Mus musculus SH3 and cysteine-rich domain-containing protein 2 (Stac2)

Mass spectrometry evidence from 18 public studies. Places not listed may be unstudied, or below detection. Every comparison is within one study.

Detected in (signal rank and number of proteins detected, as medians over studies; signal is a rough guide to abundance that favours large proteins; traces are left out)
retina | #2800 of 6700 (4 studies, 1700 to 3900)
midbrain | #2900 of 5100 (1 study)
brain | #3900 of 7400 (5 studies, 3500 to 6100)
cortex | #4200 of 6700 (1 study)
kidney | #4000 of 5900 (1 study)
neural retina | #4300 of 6200 (2 studies, 3600 to 5000)
C2C12 cells | #4900 of 7200 (1 study)
hippocampus | #5100 of 7600 (2 studies, 4600 to 5600)
thalamus | #6000 of 8800 (1 study)

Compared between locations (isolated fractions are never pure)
dorsal spinal cord vs dorsal root ganglia — Mus musculus — 2.3× higher (n=6)

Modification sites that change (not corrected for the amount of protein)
S274 phosphorylation (Q8R1B0): pilocarpine-induced status epilepticus vs mock treatment, both 4 h after, diazepam given to both — hippocampus of adult male C57BL/6N mice — 1.4× lower (n=4)